**Canis lupus USP11 – Ubiquitinyl hydrolase 1 [A0A5F4CYQ6]**

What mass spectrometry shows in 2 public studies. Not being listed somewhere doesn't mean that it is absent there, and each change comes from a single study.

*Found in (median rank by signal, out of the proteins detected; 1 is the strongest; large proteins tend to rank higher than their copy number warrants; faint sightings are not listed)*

endothelial colony-forming cells — no. 530 of 7200 (1 study)
MDCK cells (Canis lupus familiaris with Influenza A virus) — no. 430 of 1300 (1 study)
SI-6 cells (Canis lupus familiaris with Influenza A virus) — no. 440 of 1300 (1 study)